# Saccharomyces cerevisiae APN1 (Apurinic-apyrimidinic endonuclease 1) [P22936]

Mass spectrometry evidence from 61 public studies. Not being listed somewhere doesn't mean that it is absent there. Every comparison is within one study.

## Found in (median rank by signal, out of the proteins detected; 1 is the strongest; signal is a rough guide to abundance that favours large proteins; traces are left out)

• cultured cells  rank 1500 of 3400 (57 studies, middle half 1300 to 1900)
• colonies  rank 1600 of 2500 (1 study)

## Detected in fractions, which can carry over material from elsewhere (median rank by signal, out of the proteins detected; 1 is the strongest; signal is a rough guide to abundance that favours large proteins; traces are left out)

• cultured cells, nucleus  rank 620 of 3300 (1 study)
• cultured cells, 78,000 g pellet  rank 820 of 2800 (1 study)

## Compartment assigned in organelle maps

• nucleus  yeast cells

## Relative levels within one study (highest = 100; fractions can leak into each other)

• fractions of cultured cells: 78,000 g pellet 100, 3,000 g pellet 90, 1,000 g pellet 73, 24,000 g pellet 48, down to 12,000 g pellet 33

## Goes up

• 0.45 mM H2O2 (15 min) vs untreated, monosome fraction [sucrose gradient fractions of formaldehyde-crosslinked cytoplasmic extracts from Saccharomyces cerevisiae BY4741 cells]: 2.6× (n=4)
• 10 mM 3-AT (15 min) vs untreated, monosome fraction [sucrose gradient fractions of formaldehyde-crosslinked cytoplasmic extracts from Saccharomyces cerevisiae BY4741 cells]: 2.7× (n=4)
• desiccated and rehydrated soluble fraction vs total lysate [clarified lysate of Saccharomyces cerevisiae BY4742 cells from log-phase culture]: 1.5× (n=3)

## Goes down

• nitrogen limitation (C/N 30) vs carbon limitation [Saccharomyces cerevisiae chemostat cultures at dilution rate 0.2 per hour]: 1.5× (n=2)
• nitrogen limitation (C/N 50) vs carbon limitation [Saccharomyces cerevisiae chemostat cultures at dilution rate 0.2 per hour]: 1.8× (n=2)
• nitrogen limitation (C/N 115) vs carbon limitation [Saccharomyces cerevisiae chemostat cultures at dilution rate 0.2 per hour]: 1.8× (n=2)
• Sam37 S194E,S199E,T201E phosphomimetic mutant vs wild type, both at 37 °C [mitochondria isolated from Saccharomyces cerevisiae YPH499 cells]: 1.7× (n=4)

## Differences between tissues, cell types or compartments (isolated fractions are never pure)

• Elo3-isolated ER membranes vs whole cell lysate [Saccharomyces cerevisiae cells expressing Elo3 bait grown in SCD complete medium]: 2.3× lower (n=3)
• Rtn1-isolated ER membranes vs whole cell lysate [Saccharomyces cerevisiae cells expressing Rtn1 bait grown in SCD complete medium]: 3× lower (n=3)